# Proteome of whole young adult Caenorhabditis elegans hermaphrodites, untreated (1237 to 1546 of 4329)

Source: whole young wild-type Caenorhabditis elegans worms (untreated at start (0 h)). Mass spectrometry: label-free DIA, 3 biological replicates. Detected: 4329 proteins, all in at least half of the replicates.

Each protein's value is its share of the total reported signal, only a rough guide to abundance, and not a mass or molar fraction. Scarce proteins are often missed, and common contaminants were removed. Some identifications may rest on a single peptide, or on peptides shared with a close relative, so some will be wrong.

• spas-1 (Spastin homolog)	110 ppm
• rpac-40 (DNA-directed RNA polymerases I and III subunit RPAC1)	110 ppm
• ttr-18 (Transthyretin-like family protein)	110 ppm
• cah-5 (Putative carbonic anhydrase 5)	110 ppm
• ostd-1 (Dolichyl-diphosphooligosaccharide--protein glycosyltransferase subunit 2)	110 ppm
• CELE_ZK909.3 (Guanosine-3',5'-bis(diphosphate) 3'-pyrophosphohydrolase MESH1)	110 ppm
• CELE_Y71G12B.10 (hydroxymethylglutaryl-CoA lyase)	110 ppm
• mct-6 (Major facilitator superfamily (MFS) profile domain-containing protein)	110 ppm
• npp-7 (RanBP2-type domain-containing protein)	110 ppm
• rpl-37A (Large ribosomal subunit protein eL43)	110 ppm
• spds-1 (PABS domain-containing protein)	110 ppm
• B0513.4 (Transposase)	110 ppm
• tnt-4 (Troponin T, skeletal muscle)	110 ppm
• deb-1 (Vinculin)	110 ppm
• C46G7.2 (Uncharacterized protein)	110 ppm
• mcm-3 (DNA replication licensing factor MCM3)	110 ppm
• cpi-1 (Cystatin cpi-1)	110 ppm
• CELE_Y53H1B.2 (Slit-like 3 protein)	110 ppm
• sax-7 (Neuroglian)	110 ppm
• prx-19 (Putative peroxisomal biogenesis factor 19)	110 ppm
• gmap-1 (GM2 Activator Protein family member)	110 ppm
• skr-8 (Skp1-related protein)	110 ppm
• CELE_F40A3.6 (Uncharacterized protein)	110 ppm
• CELE_ZK1058.9 (Uncharacterized protein)	110 ppm
• pyr-1 (Multifunctional protein pyr-1)	110 ppm
• ttr-35 (Transthyretin-like family protein)	110 ppm
• frm-1 (Moesin/ezrin/radixin homolog 1)	110 ppm
• F37F2.2 (Probable signal recognition particle 19 kDa protein)	110 ppm
• mcm-7 (DNA replication licensing factor MCM7)	110 ppm
• him-4 (Ig-like domain-containing protein)	110 ppm
• gmps-1 (Probable GMP synthase [glutamine-hydrolyzing])	110 ppm
• tcer-1 (WW domain-containing protein)	110 ppm
• F56F10.1 (Putative serine protease F56F10.1)	110 ppm
• K12H4.5 (Uncharacterized protein K12H4.5)	110 ppm
• tost-1 (Protein tost-1)	110 ppm
• maph-1.3 (Microtubule-associated protein futsch)	110 ppm
• gst-4 (Glutathione S-transferase 4)	100 ppm
• rab-5 (small monomeric GTPase)	100 ppm
• CELE_T04A8.7 (1,4-alpha-glucan branching enzyme)	100 ppm
• xdh-1 (xanthine dehydrogenase)	100 ppm
• ddp-1 (Mitochondrial import inner membrane translocase subunit Tim8)	100 ppm
• che-10 (Rootletin)	100 ppm
• CELE_T05H10.1 (Ubiquitin carboxyl-terminal hydrolase 47)	100 ppm
• nsun-2 (tRNA (cytosine(34)-C(5))-methyltransferase)	100 ppm
• dao-5 (Nucleolar protein dao-5)	100 ppm
• emb-8 (NADPH--cytochrome P450 reductase)	100 ppm
• acs-14 (4-coumarate--CoA ligase)	100 ppm
• sec-23 (Protein transport protein SEC23)	100 ppm
• CELE_Y94H6A.10 (Ulp1 protease family, C-terminal catalytic domain containing protein)	100 ppm
• rpa-2 (Replication protein A C-terminal domain-containing protein)	100 ppm
• vha-1 (V-type proton ATPase 16 kDa proteolipid subunit c 1)	100 ppm
• ndub-6 (NADH dehydrogenase [ubiquinone] 1 beta subcomplex subunit 6)	100 ppm
• nsph-4.2 (Nematode Specific Peptide family)	100 ppm
• dig-1 (Mesocentin)	100 ppm
• B0228.7 (S-methyl-5'-thioadenosine phosphorylase)	100 ppm
• zyx-1 (Zyxin)	100 ppm
• glna-1 (glutaminase)	100 ppm
• pycr-1 (Pyrroline-5-carboxylate reductase)	100 ppm
• unc-85 (Probable histone chaperone asf-1)	100 ppm
• imb-1 (Importin N-terminal domain-containing protein)	100 ppm
• acs-5 (Long-chain-fatty-acid--CoA ligase)	100 ppm
• pinn-4 (Peptidyl-prolyl cis-trans isomerase)	100 ppm
• gst-5 (Probable glutathione S-transferase 5)	100 ppm
• CELE_Y116A8C.30 (NADH dehydrogenase [ubiquinone] 1 alpha subcomplex subunit 12)	100 ppm
• hil-5 (Histone H1.5)	100 ppm
• eif-3.F (Eukaryotic translation initiation factor 3 subunit F)	100 ppm
• uggt-1 (UDP-Glucose Glycoprotein glucosylTransferase)	100 ppm
• wdr-48 (WD repeat-containing protein 48 homolog)	100 ppm, found in 2 of 3
• CELE_Y55F3BR.6 (SHSP domain-containing protein)	100 ppm
• dpf-4 (Peptidase S9 prolyl oligopeptidase catalytic domain-containing protein)	100 ppm
• rpac-19 (Probable DNA-directed RNA polymerases I and III subunit RPAC2)	100 ppm
• CELE_W01F3.2 (Uncharacterized protein)	100 ppm
• gcn-1 (TOG domain-containing protein)	100 ppm
• rpn-5 (PCI domain-containing protein)	100 ppm
• CELE_F08F8.7 (Ribulose-phosphate 3-epimerase)	100 ppm
• dao-3 (C-1-tetrahydrofolate synthase, cytoplasmic)	100 ppm
• grwd-1 (Glutamate-rich WD repeat-containing protein 1)	100 ppm
• CELE_Y11D7A.10 (Transposase)	100 ppm
• dif-1 (Protein dif-1)	100 ppm
• mrpl-18 (Large ribosomal subunit protein uL18m)	99 ppm
• acin-1 (SAP domain-containing protein)	99 ppm
• vha-4 (V-type proton ATPase 21 kDa proteolipid subunit c'')	99 ppm
• C11D2.7 (PUA domain-containing protein)	99 ppm
• eftu-2 (Tr-type G domain-containing protein)	99 ppm
• gfat-1 (glutamine--fructose-6-phosphate transaminase (isomerizing))	99 ppm
• gyg-2 (glycogenin glucosyltransferase)	99 ppm
• C18B2.3 (Uncharacterized protein)	99 ppm
• dhs-14 (DeHydrogenases, Short chain)	99 ppm
• unc-95 (LIM domain-containing protein unc-95)	99 ppm
• ctsa-1.2 (Serine carboxypeptidase ctsa-1.2)	98 ppm
• mcm-6 (DNA replication licensing factor mcm-6)	98 ppm
• gly-8 (Probable N-acetylgalactosaminyltransferase 8)	98 ppm
• elo-6 (Long chain fatty acid elongase 6)	98 ppm
• arx-6 (Probable actin-related protein 2/3 complex subunit 4)	98 ppm
• kin-10 (Casein kinase II subunit beta)	98 ppm
• tag-10 (DPPIV_N domain-containing protein)	97 ppm
• dcap-1 (mRNA-decapping enzyme 1)	97 ppm
• clec-87 (C-type lectin domain-containing protein 87)	97 ppm
• vps-4 (vesicle-fusing ATPase)	97 ppm
• ZK673.2 (Probable adenylate kinase isoenzyme ZK673.2)	97 ppm
• cdr-4 (CaDmium Responsive)	97 ppm
• cal-5 (EF-hand domain-containing protein)	97 ppm
• rnp-4 (RNA-binding protein rnp-4)	96 ppm
• CELE_D1086.10 (DUF281 domain-containing protein)	96 ppm
• ZK686.3 (Probable dolichyl-diphosphooligosaccharide--protein glycosyltransferase subunit 3)	96 ppm
• fars-1 (phenylalanine--tRNA ligase)	96 ppm
• let-711 (CCR4-NOT transcription complex subunit let-711)	96 ppm
• col-130 (Nematode cuticle collagen N-terminal domain-containing protein)	95 ppm, found in 2 of 3
• mrps-28 (Mitochondrial Ribosomal Protein, Small)	95 ppm
• hsp-16.41 (Heat shock protein Hsp-16.41)	95 ppm
• CELE_T21F4.1	95 ppm
• CELE_F55H12.4 (DB domain-containing protein)	95 ppm
• pamn-1 (Probable peptidyl-glycine alpha-amidating monooxygenase pamn-1)	95 ppm
• alh-7 (Succinate-semialdehyde dehydrogenase, mitochondrial)	95 ppm
• CELE_W04C9.2 (MICOS complex subunit MIC13)	94 ppm
• epn-1 (ENTH domain-containing protein)	94 ppm
• aagr-2 (P-type domain-containing protein)	94 ppm
• arx-1 (Actin-related protein 3)	94 ppm
• twf-2 (Twinfilin)	94 ppm
• hint-1 (Histidine triad nucleotide-binding protein 1)	94 ppm
• mrpl-44 (Large ribosomal subunit protein mL44)	94 ppm
• K11H3.3 (Putative tricarboxylate transport protein, mitochondrial)	94 ppm
• spl-1 (Sphingosine-1-phosphate lyase)	94 ppm
• ssq-4 (Sperm-Specific family, class Q)	93 ppm
• CELE_T28D6.6 (Developmentally-regulated GTP-binding protein 1)	93 ppm
• let-805 (Fibronectin type-III domain-containing protein)	93 ppm
• tofu-6 (Embryonic developmental protein tofu-6)	93 ppm
• CELE_F21D5.7 (Signal recognition particle 54 kDa protein)	93 ppm
• ensa-1 (mRNA stability protein)	93 ppm
• CELE_ZK84.1 (Flocculation protein FLO11)	93 ppm
• ddx-19 (RNA helicase)	93 ppm
• Y51H4A.7 (Probable urocanate hydratase)	93 ppm
• cah-3 (Putative carbonic anhydrase 3)	93 ppm
• mex-1 (C3H1-type domain-containing protein)	93 ppm
• asp-14 (Peptidase A1 domain-containing protein)	92 ppm
• glh-4 (ATP-dependent RNA helicase glh-4)	92 ppm
• pat-2 (Integrin alpha pat-2)	92 ppm
• mag-1 (Protein mago nashi homolog)	92 ppm
• T03F6.3 (Glucosamine-6-phosphate deaminase)	92 ppm
• CELE_Y38E10A.22 (Armadillo-type protein)	92 ppm
• sao-1 (Suppressor of aph-1)	92 ppm
• nep-22 (Neprilysin)	92 ppm
• ppw-1 (Piwi domain-containing protein)	92 ppm
• cdkr-3 (CDK5RAP3 protein homolog)	92 ppm
• rpa-1 (Probable replication factor A 73 kDa subunit)	91 ppm
• col-149 (Nematode cuticle collagen N-terminal domain-containing protein)	91 ppm
• got-2.1 (Aspartate aminotransferase)	91 ppm
• rnp-3 (RRM domain-containing protein)	91 ppm
• sel-2 (Putative neurobeachin homolog)	91 ppm
• ain-2 (ALG-1)	91 ppm
• spat-2 (Protein lilliputian)	91 ppm
• praf-3 (PRA1 family protein)	91 ppm
• lbp-3 (Cytosolic fatty-acid binding proteins domain-containing protein)	90 ppm
• spcs-2 (Signal peptidase complex subunit 2)	90 ppm
• gln-6 (glutamine synthetase)	90 ppm
• CELE_Y37H2C.4 (Seven TM Receptor)	90 ppm
• F07F6.4 (Uncharacterized protein F07F6.4)	90 ppm
• Y47D3A.21 (Density-regulated protein homolog)	90 ppm
• CELE_ZK813.7 (Neuropeptide-Like Protein)	90 ppm
• otub-1 (Ubiquitin thioesterase otubain-like)	90 ppm
• lro-1 (Lysosome-Related Organelle protein)	90 ppm
• aipl-1 (Anaphase-promoting complex subunit 4-like WD40 domain-containing protein)	90 ppm
• bub-3 (Mitotic checkpoint protein bub-3)	90 ppm
• CELE_T24H7.2 (Hypoxia up-regulated protein 1)	90 ppm
• unc-57 (Endophilin-A homolog)	90 ppm
• C14B9.2 (Probable protein disulfide-isomerase A4)	89 ppm
• CELE_D2005.4 (TPR_REGION domain-containing protein)	89 ppm
• unc-18 (Acetylcholine regulator unc-18)	89 ppm
• elpc-4 (Elongator complex protein 4)	89 ppm
• acs-1 (Medium-chain acyl-CoA ligase ACSF2, mitochondrial)	89 ppm
• C17C3.1 (Palmitoyl-CoA hydrolase)	89 ppm
• T26C12.1 (2-hydroxyacyl-CoA lyase 2)	89 ppm
• C29F7.2 (CHK kinase-like domain-containing protein)	89 ppm
• nfu-1 (NFU1 iron-sulfur cluster scaffold homolog, mitochondrial)	88 ppm
• ttr-17 (Transthyretin-like family protein)	88 ppm
• pat-6 (Paralyzed arrest at two-fold protein 6)	88 ppm
• nuo-3 (NADH dehydrogenase [ubiquinone] 1 alpha subcomplex subunit 6)	88 ppm
• rpl-11.2 (Large ribosomal subunit protein uL5B)	88 ppm
• gss-1 (Glutathione synthetase)	88 ppm
• dpy-18 (Prolyl 4-hydroxylase subunit alpha-1)	88 ppm
• acs-11 (Fatty Acid CoA Synthetase family)	87 ppm
• tin-9.1 (Mitochondrial import inner membrane translocase subunit Tim9)	87 ppm
• txdc-17 (Thioredoxin domain-containing protein 17)	86 ppm
• sup-46 (RRM domain-containing protein)	86 ppm
• srrt-1 (Serrate RNA effector molecule homolog)	86 ppm
• clec-91 (C-type lectin domain-containing protein 91)	86 ppm
• CELE_Y51H7C.13 (CC domain-containing protein)	86 ppm
• 4D656 (Endoplasmic reticulum transmembrane protein)	86 ppm
• let-60 (Ras protein let-60)	86 ppm
• CELE_K11D12.13 (BPTI/Kunitz inhibitor domain-containing protein)	86 ppm
• cox-7c (Cytochrome c oxidase polypeptide VIIc)	86 ppm
• lonp-1 (Lon protease homolog, mitochondrial)	85 ppm
• CELE_F01F1.2 (COX assembly mitochondrial protein)	85 ppm
• CELE_F55F10.1 (Midasin)	85 ppm
• dbn-1 (DreBriN 1/DreBriN-like (Where Drebrin is from Developmentally REgulated BRaIN protein) family homolog)	85 ppm
• prp-21 (Pre-RNA processing 21)	85 ppm
• mesp-1 (MEiotic SPindle)	85 ppm
• ttr-36 (Transthyretin-like family protein)	85 ppm
• tdo-2 (Tryptophan 2,3-dioxygenase)	84 ppm
• egl-4 (cGMP-dependent protein kinase egl-4)	84 ppm
• C43E11.9 (60S ribosome subunit biogenesis protein NIP7 homolog)	84 ppm
• ubxn-3 (UBX domain-containing protein 3)	84 ppm
• gst-28 (glutathione transferase)	84 ppm
• istr-1 (IST1 homolog)	84 ppm
• czw-1 (Centromere/kinetochore protein zw10 homolog)	84 ppm
• tln-1 (FERM domain-containing protein)	84 ppm
• metl-13 (Methyltransferase domain-containing protein)	84 ppm
• hpo-29 (N-alpha-acetyltransferase 16, NatA auxiliary subunit)	84 ppm
• pud-3 (5C820)	84 ppm
• CELE_Y49E10.21 (RAD50-interacting protein 1)	84 ppm
• vps-13a (Vacuolar protein sorting-associated protein 13)	83 ppm
• unc-116 (Kinesin heavy chain)	83 ppm
• tax-6 (Serine/threonine-protein phosphatase 2B catalytic subunit)	83 ppm
• Y37D8A.2 (Putative phospholipase B-like 1)	83 ppm
• C39B5.5 (Cystatin domain-containing protein)	83 ppm
• npl-4.1 (Nuclear protein localization protein 4 homolog 1)	83 ppm
• R107.2 (ATP-dependent (S)-NAD(P)H-hydrate dehydratase)	83 ppm
• C48B6.2 (U3 small nucleolar ribonucleoprotein protein imp3)	83 ppm
• col-111 (Nematode cuticle collagen N-terminal domain-containing protein)	82 ppm
• moag-4 (Modifier of protein aggregation 4)	82 ppm
• tmyb-1 (TOM1-like protein 2)	82 ppm
• CELE_Y54E5A.5 (Polysaccharide biosynthesis domain-containing protein)	82 ppm
• W09H1.5 (Enoyl-[acyl-carrier-protein] reductase, mitochondrial)	82 ppm
• elo-5 (Long chain fatty acid elongase 5)	82 ppm
• mrpl-24 (Large ribosomal subunit protein uL24m)	82 ppm
• tgs-1 (Trimethylguanosine synthase)	82 ppm
• hrpf-1 (RRM domain-containing protein)	82 ppm
• pcyt-2.1 (ethanolamine-phosphate cytidylyltransferase)	82 ppm
• mcm-2 (DNA replication licensing factor MCM2)	82 ppm
• Y92H12BR.3 (Uncharacterized protein Y92H12BR.3)	81 ppm
• cht-3 (Chitinase-like protein C25A8.4)	81 ppm
• pqn-27 (Prion-like-(Q/N-rich)-domain-bearing protein)	81 ppm
• ZK632.4 (Probable mannose-6-phosphate isomerase)	81 ppm
• arx-5 (Probable actin-related protein 2/3 complex subunit 3)	81 ppm
• paic-1 (Probable multifunctional protein ADE2)	81 ppm
• D1044.6 (Uncharacterized protein D1044.6)	81 ppm
• mrpl-49 (Large ribosomal subunit protein mL49)	81 ppm
• prg-1 (Piwi-like protein 1)	81 ppm
• wago-4 (Argonaute protein wago-4)	81 ppm
• spr-2 (Suppressor of presenilin-2)	81 ppm
• hpo-8 (Very-long-chain (3R)-3-hydroxyacyl-CoA dehydratase hpo-8)	81 ppm
• npp-21 (TPR_MLP1_2 domain-containing protein)	81 ppm
• har-1 (Hemiasterlin resistant protein 1)	81 ppm
• pabp-2 (RRM domain-containing protein)	81 ppm
• pqn-52 (DUF1080 domain-containing protein)	81 ppm
• hrpu-2 (RRM domain-containing protein)	81 ppm
• CELE_F35G12.12 (26S proteasome non-ATPase regulatory subunit 5)	81 ppm
• pqn-70 (Prion-like-(Q/N-rich)-domain-bearing protein)	80 ppm
• dnj-29 (J domain-containing protein)	80 ppm
• rips-1 (Methyltransferase domain-containing protein)	80 ppm
• lgc-34 (Neurotransmitter-gated ion-channel ligand-binding domain-containing protein)	80 ppm
• lsm-6 (U6 snRNA-associated Sm-like protein LSm6)	80 ppm
• phy-2 (Prolyl 4-hydroxylase subunit alpha-2)	80 ppm
• CELE_Y7A5A.1 (Delta(24)-sterol reductase)	80 ppm
• cyp-35a3 (CYtochrome P450 family)	80 ppm
• asfl-1 (Probable histone chaperone asf-1-like protein)	80 ppm
• nxt-1 (NTF2-related export protein)	80 ppm
• dad-1 (Dolichyl-diphosphooligosaccharide--protein glycosyltransferase subunit dad-1)	80 ppm
• mvb-12 (Multivesicular body subunit 12A)	80 ppm
• cope-1 (Coatomer subunit epsilon)	80 ppm
• rsu-1 (Ras suppressor protein 1)	79 ppm
• dcaf-1 (DDB1- and CUL4-associated factor homolog 1)	79 ppm
• hil-4 (Histone H1.4)	79 ppm
• ogdh-2 (Probable 2-oxoadipate dehydrogenase complex component E1 homolog)	79 ppm
• pnp-1 (Purine nucleoside phosphorylase)	79 ppm
• CELE_Y32F6A.5 (Retinoid-inducible serine carboxypeptidase)	79 ppm
• pch-2 (Putative pachytene checkpoint protein 2)	79 ppm
• hsb-1 (Heat shock factor-binding protein 1)	79 ppm
• pptr-1 (Serine/threonine-protein phosphatase 2A regulatory subunit pptr-1)	79 ppm
• sdha-2 (Succinate dehydrogenase [ubiquinone] flavoprotein subunit, mitochondrial)	79 ppm
• D2005.3 (Uncharacterized protein D2005.3)	79 ppm
• CELE_M57.2 (Geranylgeranyl transferase type-2 subunit alpha)	79 ppm
• twk-18 (TWiK family of potassium channels protein 18)	79 ppm
• T24H10.1 (Putative transcription elongation factor S-II)	78 ppm
• C14C10.5 (Proteasome activator complex subunit 4)	78 ppm
• CELE_T04F8.8 (Translation initiation factor IF-2)	78 ppm
• spcs-1 (Signal peptidase complex subunit 1)	78 ppm
• hmg-11 (HMG)	78 ppm
• fgt-1 (Facilitated glucose transporter protein 1)	78 ppm
• CELE_T25B9.1 (Aminotransferase class I/classII large domain-containing protein)	78 ppm
• snb-1 (Synaptobrevin-1)	77 ppm
• uba-5 (Ubiquitin-like modifier-activating enzyme 5)	77 ppm
• clec-1 (C-type lectin domain-containing protein)	77 ppm
• mboa-6 (Lysophospholipid acyltransferase 5)	77 ppm
• mrps-7 (Small ribosomal subunit protein uS7m)	77 ppm
• arx-4 (Probable actin-related protein 2/3 complex subunit 2)	77 ppm
• cyk-7 (Cytokinesis defective protein 7)	77 ppm
• csc-1 (Chromosome segregation and cytokinesis defective protein 1)	77 ppm
• emb-9 (Collagen alpha-1(IV) chain)	77 ppm
• ddx-15 (Pre-mRNA-splicing factor ATP-dependent RNA helicase ddx-15)	77 ppm
• msi-1 (RNA-binding protein Musashi homolog 1)	77 ppm
• unc-112 (Protein unc-112)	77 ppm
• nspg-10 (Secreted protein)	77 ppm
• emb-30 (Abnormal embryogenesis protein 30)	77 ppm
• spd-5 (Spindle-defective protein 5)	77 ppm
• CELE_R31.2 (ANK_REP_REGION domain-containing protein)	76 ppm
• xpo-1 (Importin N-terminal domain-containing protein)	76 ppm
• mdt-15 (Mediator of RNA polymerase II transcription subunit 15)	76 ppm
• taco-1 (Transcriptional regulatory protein)	76 ppm
• mpst-1 (Putative thiosulfate sulfurtransferase mpst-1)	76 ppm
• CELE_M106.7 (DNA-directed RNA polymerase III subunit RPC9)	76 ppm
• C33F10.14 (Protein HTATIP2)	76 ppm
• col-63 (Nematode cuticle collagen N-terminal domain-containing protein)	76 ppm
• tbcb-1 (Tubulin-specific chaperone B)	76 ppm
• ath-1 (palmitoyl-protein hydrolase)	76 ppm
• erh-1 (Enhancer of rudimentary homolog)	76 ppm
• pcyt-1 (Putative choline-phosphate cytidylyltransferase)	76 ppm
• hcp-1 (HoloCentric chromosome binding Protein)	76 ppm
• tbca-1 (Tubulin-specific chaperone A)	75 ppm
• pqn-83 (CX domain-containing protein)	75 ppm